# SLC27A4, Solute carrier family 27 member 4, Canis lupus

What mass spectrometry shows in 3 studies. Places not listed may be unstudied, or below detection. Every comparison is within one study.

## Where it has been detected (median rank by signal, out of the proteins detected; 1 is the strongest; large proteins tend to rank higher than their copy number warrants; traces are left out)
endothelial colony-forming cells  #1300 of 7200 (1 study)

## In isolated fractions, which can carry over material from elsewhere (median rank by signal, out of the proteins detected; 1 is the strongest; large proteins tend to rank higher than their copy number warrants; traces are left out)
jejunum, mucus  #780 of 3500 (1 study)
duodenum, mucus  #860 of 3300 (1 study)

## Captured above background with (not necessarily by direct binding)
claudin 12 pull-down vs GFP alone — anti-GFP pull-downs from MDCK-C7 cells expressing tagged human claudins or GFP — 2.4-fold (n=4)
claudin 15 pull-down vs GFP alone — anti-GFP pull-downs from MDCK-C7 cells expressing tagged human claudins or GFP — 2.5-fold (n=4)
claudin 5 pull-down vs GFP alone — anti-GFP pull-downs from MDCK-C7 cells expressing tagged human claudins or GFP — 2.1-fold (n=4)